Dachshund homolog 2 (DACH2) in Homo sapiens

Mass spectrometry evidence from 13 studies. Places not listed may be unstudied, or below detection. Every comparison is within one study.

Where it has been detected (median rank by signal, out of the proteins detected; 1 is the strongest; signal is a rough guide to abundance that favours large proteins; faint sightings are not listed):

- Merkel cell carcinoma xenograft tumor (Homo sapiens with Mus musculus) [no. 2200 of 11000 (1 study)]
- CD4+ T cells [no. 3400 of 7700 (1 study)]
- iPSC-derived cardiomyocytes [no. 3300 of 6000 (1 study)]
- BE(2)-C cells [no. 4000 of 7400 (1 study)]
- Mast97 cells [no. 4700 of 8700 (1 study)]
- SW620 cells [no. 4600 of 7900 (1 study)]
- SW480 cells [no. 4600 of 7900 (1 study)]
- MAST109 cells [no. 5400 of 8700 (1 study)]
- iPSC-derived dopaminergic neurons [no. 5500 of 8800 (1 study)]

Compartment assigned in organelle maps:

- nucleus [iNeurons]

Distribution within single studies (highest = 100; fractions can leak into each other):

- fractions of neural stem cells: nucleus 100, whole 19, cytosol 6

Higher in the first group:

- cortical organoids (IDMA medium) vs undifferentiated iPSCs [10-week cortical organoids differentiated from human induced pluripotent stem cells vs human induced pluripotent stem cells (UCLiOO017-A-1 line)]: quantified only in IDMA organoid (n=3)
- 3 nM carfilzomib (16 h) vs DMSO [human OPM2 multiple myeloma cells]: 1.4-fold (n=3)

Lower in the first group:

- H1N1 (MOI 5, 48 h) vs mock infection [human iPSC-derived (KOLF2.1J) neurons differentiated for 21 days]: quantified only in mock 48 h (n=3)

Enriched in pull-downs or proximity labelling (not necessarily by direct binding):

- BirA*-PHF21A pull-down vs BirA*-NLS [streptavidin pull-downs from human HEK293T cells transiently expressing BirA* fusion proteins]: quantified only in PHF21A bait (n=3)

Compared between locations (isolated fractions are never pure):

- nucleus vs whole cell input [human neural stem cells]: 5-fold higher (n=4)
- nucleus vs cytosol [human neural stem cells]: 13-fold higher (n=4)